ORC5 (Origin recognition complex subunit 5), Homo sapiens [O43913] (entries 1 to 198 of 396)

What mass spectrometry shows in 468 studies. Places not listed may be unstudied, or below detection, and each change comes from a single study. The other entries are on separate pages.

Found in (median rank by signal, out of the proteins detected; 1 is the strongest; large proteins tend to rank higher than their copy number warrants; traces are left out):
KCNR cells [#1500 of 8700 (1 study)]
Mast97 cells [#1600 of 8700 (1 study)]
MAST109 cells [#1700 of 8700 (1 study)]
medulla oblongata [#1000 of 2900 (1 study)]
SK-BR-3 cells [#1500 of 5600 (1 study)]
MDA-MB-231-LM2 cells [#1600 of 5600 (1 study)]
cardiac organoids [#1800 of 6600 (1 study)]
SEM cells [#2100 of 8100 (1 study)]
HMC3 cells [#2100 of 8200 (1 study)]
tumor pericytes [#1800 of 5600 (1 study)]
MCF7 and T47D cells [#2100 of 7400 (1 study)]
NCI-H660 cells [#2400 of 9500 (1 study)]
MO3.13 cells [#1200 of 2400 (2 studies, 850 to 1600)]
A673 cells [#2000 of 6300 (1 study)]
THP-1 macrophages (Homo sapiens with Vaccinia virus) [#2300 of 7200 (1 study)]
embryonic stem cells [#2300 of 7200 (5 studies, 2100 to 3300)]
iPSC-derived neuronal cells [#2400 of 7600 (1 study)]
induced pluripotent stem cells [#2400 of 7300 (15 studies, middle half 2100 to 2800)]
trophectoderm-like cells [#2600 of 8600 (1 study)]
HMy2.C1R cells [#2500 of 7700 (1 study)]
stem cell-derived cerebral organoids [#2100 of 5600 (1 study)]
Flp-In 293 cells [#2500 of 7700 (1 study)]
293T cells [#2500 of 7600 (1 study)]
1BR3-hTERT cells [#2500 of 7400 (1 study)]
293T cells (Homo sapiens with Severe acute respiratory syndrome coronavirus 2) [#2500 of 7600 (1 study)]
SNU-C5 cells (Homo sapiens with Escherichia coli) [#2800 of 9100 (1 study)]
A549 cells (Homo sapiens with Simian adenovirus Y25 with Severe acute respiratory syndrome coronavirus 2) [#2300 of 6400 (1 study)]
Huh7 cells (Homo sapiens with Severe acute respiratory syndrome coronavirus 2) [#2600 of 7600 (1 study)]
HL-60 cells [#2200 of 5700 (3 studies, 2000 to 3100)]
MIA PaCa-2 cells [#2400 of 6500 (6 studies, 1700 to 2800)]
Huh7 cells (Homo sapiens with SARS coronavirus) [#2400 of 6500 (1 study)]
KM12 cells [#2400 of 6700 (1 study)]
telencephalic organoids [#2300 of 5900 (1 study)]
COR-L24 cells [#2800 of 8500 (1 study)]
KYSE-270 cells [#2800 of 8300 (1 study)]
SNU-C5 cells [#2700 of 8000 (1 study)]
OE33 cells [#2300 of 5500 (1 study)]
colorectal cancer organoids [#2500 of 6300 (2 studies, 2000 to 2900)]
HEK293 Flp-In cells [#2900 of 8400 (1 study)]
T-REx-293 cells [#2700 of 7100 (2 studies, 2600 to 2900)]
glioma stem cells [#2700 of 7000 (3 studies, 2200 to 4200)]
embryoid bodies [#2700 of 7200 (1 study)]
1321N1 cells [#3400 of 11000 (1 study)]
HAP1 cells [#2800 of 7100 (11 studies, middle half 2300 to 3100)]
iPSC-derived cardiac cells [#2700 of 6800 (1 study)]
BT-474 cells [#2600 of 6100 (3 studies, 1400 to 3300)]
HEK293T cells [#2600 of 6400 (26 studies, middle half 2400 to 2900)]
HPAC cells [#2600 of 6100 (1 study)]
SK-MEL-28 cells [#3500 of 11000 (1 study)]
OV81.2 cells [#2900 of 7200 (1 study)]
Ewing sarcoma xenograft tumors (Homo sapiens with Mus musculus) [#2500 of 5600 (1 study)]
A549-hACE2 cells (Homo sapiens with Severe acute respiratory syndrome coronavirus 2) [#2800 of 6700 (1 study)]
MDA-MB-468 cells [#2800 of 6700 (3 studies, 1800 to 3800)]
A549 cells (Homo sapiens with Human adenovirus C serotype 5) [#2600 of 5600 (1 study)]
DLD-1 cells [#2800 of 6600 (3 studies, 1700 to 3400)]
K562 cells [#2700 of 6200 (19 studies, middle half 2300 to 3300)]
VL-17A cells [#2700 of 6100 (1 study)]
HT-1080 cells [#3100 of 8200 (3 studies, 2500 to 3500)]
A549-hACE2 cells [#2800 of 6700 (1 study)]
iPS cells [#2100 of 3800 (4 studies, 1800 to 3900)]
NALM-6 cells [#3100 of 8100 (1 study)]
AsPC-1 cells [#2800 of 6700 (1 study)]
TEX cells [#2900 of 6800 (1 study)]
HCT116 cells [#2800 of 6700 (17 studies, middle half 2400 to 3700)]
SUM159PT cells [#2600 of 5600 (5 studies, 1400 to 3700)]
HaCaT cells (Homo sapiens with Human alphaherpesvirus 1) [#2700 of 5800 (1 study)]
OCI-Ly1 cells [#3100 of 7900 (1 study)]
neural progenitor cells [#3000 of 7300 (3 studies, 2600 to 3700)]
DAOY cells [#2800 of 5900 (2 studies, 2600 to 2900)]
D283 Med cells [#3500 of 9600 (1 study)]
A549-ACE2 cells [#2700 of 5700 (2 studies, 2200 to 3200)]
A2780 cells [#3100 of 7300 (3 studies, 2300 to 3100)]
RD cells [#3200 of 7700 (2 studies, 3000 to 3400)]
HEK293 cells [#3100 of 7100 (30 studies, middle half 2500 to 3200)]
iPSC-derived cardiomyocyte differentiation culture [#2400 of 4400 (1 study)]
SaOS-2 cells [#3000 of 7000 (1 study)]
OV231 cells [#3100 of 7200 (1 study)]
SH-SY5Y cells [#3300 of 8000 (10 studies, middle half 2300 to 3500)]
SK-N-BE(2)-C cells [#2500 of 4700 (1 study)]
CD4+ T cells [#3200 of 7700 (2 studies, 2100 to 4400)]
RKO cells [#3100 of 7100 (4 studies, 2300 to 4800)]
NB1 cells [#3400 of 8300 (2 studies, 2700 to 4100)]
VCaP cells [#2900 of 6300 (2 studies, 2400 to 3500)]
SW480 cells [#3100 of 6900 (7 studies, 2100 to 3500)]
imBMEP-A cells [#2200 of 3500 (1 study)]
induced hepatocytes [#2900 of 5900 (1 study)]
SW1463 cells [#3500 of 8600 (1 study)]
colon cancer cells [#3000 of 6100 (1 study)]
Huh7 cells (Homo sapiens with MERS coronavirus) [#3100 of 6900 (1 study)]
U2OS cells [#3200 of 7000 (10 studies, middle half 3100 to 3400)]
OVCAR-3 cells [#3500 of 8700 (2 studies, 3200 to 3900)]
OECM-1 cells [#3100 of 6700 (1 study)]
blastocyst [#2900 of 5800 (1 study)]
A549-ACE2 cells (Homo sapiens with Severe acute respiratory syndrome coronavirus 2) [#2900 of 5700 (2 studies, 2400 to 3400)]
DU145 cells [#3000 of 6000 (1 study)]
bladder cancer cell lines [#2700 of 4900 (1 study)]
MCF-7 cells [#3200 of 6900 (14 studies, middle half 2800 to 3800)]
Merkel cell carcinoma xenograft tumor (Homo sapiens with Mus musculus) [#4000 of 11000 (1 study)]
T47D cells [#2900 of 5700 (2 studies, 1800 to 4000)]
HPNE cells [#2700 of 4900 (1 study)]
Flp-In T-REx 293 cells [#3500 of 8300 (1 study)]
SU.86.86 cells [#3400 of 7900 (1 study)]
MM.1S cells [#3200 of 6800 (3 studies, 2200 to 4000)]
PANC-1 cells [#3300 of 7200 (4 studies, 620 to 5100)]
JeKo-1 cells [#2900 of 5500 (1 study)]
neural stem cells [#3600 of 8400 (2 studies, 3400 to 3700)]
cervical squamous cell carcinoma cells [#3100 of 6300 (1 study)]
double-positive cells [#3000 of 5800 (1 study)]
WaGa cells (Homo sapiens with Merkel cell polyomavirus) [#2600 of 4200 (1 study)]
colorectal tumor [#3600 of 8000 (2 studies, 210 to 6900)]
NCI-H1568 cells [#3400 of 7200 (1 study)]
SW620 cells [#3300 of 6800 (3 studies, 2000 to 3800)]
UM-UC-3 cells [#2900 of 5200 (1 study)]
U-937 cells [#3200 of 6400 (3 studies, 2300 to 3900)]
MDA-MB-231 cells [#3200 of 6300 (12 studies, middle half 3000 to 3700)]
pancreatic cancer cells [#3400 of 7000 (2 studies, 2900 to 3800)]
HT-29 cells [#3700 of 8300 (4 studies, 69 to 4000)]
lymphoma cell lines [#3900 of 9100 (1 study)]
induced neurons [#3500 of 7600 (3 studies, 3400 to 3900)]
fibroblasts [#3500 of 7600 (1 study)]
MEL202 R625G-DEG cells [#3600 of 7900 (1 study)]
Panc 10.05 cells [#3000 of 5500 (1 study)]
IMR-90 cells [#3500 of 7500 (1 study)]
LS180 cells [#4200 of 11000 (1 study)]
AC16 cells [#3300 of 6500 (2 studies, 3100 to 3400)]
SK-MEL-147 cells [#3600 of 8000 (1 study)]
renal proximal tubular epithelial cells (Homo sapiens with BK polyomavirus) [#3500 of 7500 (1 study)]
BLM cells [#3600 of 7700 (1 study)]
neurons [#3100 of 5800 (1 study)]
TIG-3 cells [#3300 of 6700 (1 study)]
Huh7 cells [#3600 of 7600 (7 studies, 2600 to 4600)]
melanoma [#3500 of 7400 (2 studies, 3400 to 3700)]
fibroblasts (Homo sapiens with human cytomegalovirus) [#3300 of 6600 (1 study)]
A549 cells (Homo sapiens with Influenza A virus) [#3800 of 8600 (3 studies, 3700 to 4900)]
22Rv1 cells [#3400 of 6700 (3 studies, 3100 to 3600)]
urothelial cells (Homo sapiens with BK polyomavirus) [#3600 of 7500 (1 study)]
HepG2 cells [#3700 of 8000 (10 studies, middle half 3500 to 4100)]
pluripotent stem cells [#3100 of 5600 (1 study)]
ovarian clear cell carcinoma cells [#3200 of 6100 (1 study)]
mobilized peripheral blood CD34+ cells [#3800 of 8300 (1 study)]
A431 cells [#3700 of 8000 (2 studies, 3500 to 3900)]
NCI-H929 cells [#3800 of 8500 (1 study)]
Ishikawa cells [#3400 of 6800 (1 study)]
SNU-423 cells [#3400 of 6600 (1 study)]
WM239A cells [#3500 of 7200 (1 study)]
U-87 MG cells [#3700 of 7900 (2 studies, 2700 to 4800)]
urothelial cells [#3700 of 7500 (1 study)]
HaCaT cells [#3900 of 8400 (3 studies, 2600 to 4700)]
N/TERT-1 keratinocytes [#3500 of 6900 (1 study)]
Caco-2 cells [#3200 of 5800 (2 studies, 2700 to 3800)]
NT2-D1 cells [#3000 of 4800 (1 study)]
MFM223 and MDA-MB-231 cells [#3600 of 6900 (1 study)]
kidney tubular epithelial cells [#4100 of 9200 (1 study)]
NCI-H1975 cells [#3800 of 7900 (1 study)]
Caco-2 cells (Homo sapiens with Severe acute respiratory syndrome coronavirus 2) [#3400 of 6300 (2 studies, 3100 to 3700)]
MOLT-4 cells [#3200 of 5600 (2 studies, 3000 to 3500)]
renal proximal tubular epithelial cells [#3800 of 7500 (1 study)]
Jurkat cells [#3700 of 7100 (10 studies, middle half 3500 to 3900)]
U1 cells (Homo sapiens with Human immunodeficiency virus 1) [#3500 of 6400 (1 study)]
GP2d cells [#3600 of 6700 (1 study)]
hESC-derived organoids [#3700 of 7200 (1 study)]
MOLM-13 cells [#3800 of 7600 (2 studies, 3700 to 3900)]
H460 cells [#3500 of 6500 (1 study)]
H441 cells [#3900 of 7700 (2 studies, 3800 to 3900)]
T-ALL cells [#3800 of 7500 (1 study)]
PSN1 cells [#4200 of 8900 (1 study)]
KBM-7 cells [#3800 of 7500 (1 study)]
Kasumi-1 cells [#3400 of 5900 (1 study)]
dermal microvascular endothelial cells [#3600 of 6700 (2 studies, 3000 to 4200)]
H9 embryonic stem cells [#3000 of 4600 (1 study)]
UT-7 cells [#3400 of 5900 (1 study)]
RH36 cells [#2900 of 4300 (1 study)]
HFFF-TERT fibroblasts (Homo sapiens with Human betaherpesvirus 5) [#3700 of 7000 (2 studies, 3500 to 3900)]
Ramos cells [#3600 of 6700 (2 studies, 2900 to 4400)]
iPSC-derived neural cells [#4100 of 8300 (1 study)]
GAMG cells [#3800 of 7400 (1 study)]
SK-N-BE(2) cells (Homo sapiens with Human alphaherpesvirus 3) [#3300 of 5600 (1 study)]
cultured cancer cells [#4100 of 8300 (1 study)]
HFFF-TERT fibroblasts (Homo sapiens with Vaccinia virus) [#3700 of 6900 (2 studies, 3100 to 4400)]
MCF10A cells [#3800 of 7200 (5 studies, 1500 to 5100)]
CD4+ CAR-T cells [#3200 of 5100 (1 study)]
LNCaP cells [#3700 of 6600 (3 studies, 3200 to 3900)]
Hep3B2.1-7 cells [#3700 of 6600 (1 study)]
143B cells [#3000 of 4500 (1 study)]
Burkitt lymphoma tumor [#3200 of 4900 (1 study)]
SD-1 cells [#3400 of 5700 (1 study)]
A375 cells [#4100 of 8000 (4 studies, 3100 to 5400)]
Calu-3 cells (Homo sapiens with Severe acute respiratory syndrome coronavirus 2) [#3900 of 7400 (3 studies, 3200 to 4500)]
iPSC-derived cardiomyocytes [#4200 of 8600 (2 studies, 4000 to 4500)]
cerebral organoids [#3600 of 6100 (4 studies, 3100 to 4300)]
iPSC-derived midbrain progenitor cells [#3700 of 6700 (1 study)]
A549 cells [#3900 of 7300 (17 studies, middle half 3200 to 4400)]
EGI-1 cells [#3500 of 5800 (1 study)]
A375R cells [#3400 of 5600 (1 study)]
SK-MEL-2 cells [#3700 of 6600 (1 study)]
prostate cancer cells [#4200 of 8400 (2 studies, 3800 to 4700)]
leukemic stem/progenitor cells [#4100 of 7800 (1 study)]
HFFF-TERT fibroblasts [#3800 of 6900 (2 studies, 3300 to 4400)]